== Transmembrane protein 199 (CELE_F09E5.11) in Caenorhabditis elegans ==

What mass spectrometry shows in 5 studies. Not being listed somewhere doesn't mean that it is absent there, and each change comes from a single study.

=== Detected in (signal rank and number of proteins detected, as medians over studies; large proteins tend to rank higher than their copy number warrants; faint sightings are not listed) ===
young adult; #1900 of 5400 (1 study)
whole organism; #2700 of 5300 (1 study)
whole body; #3400 of 5100 (2 studies, 3300 to 3500)

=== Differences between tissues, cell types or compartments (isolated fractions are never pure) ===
Caenorhabditis elegans | gonad vs intestine, tissue pooled from five worms | quantified only in intestine, 5 worms (n=4)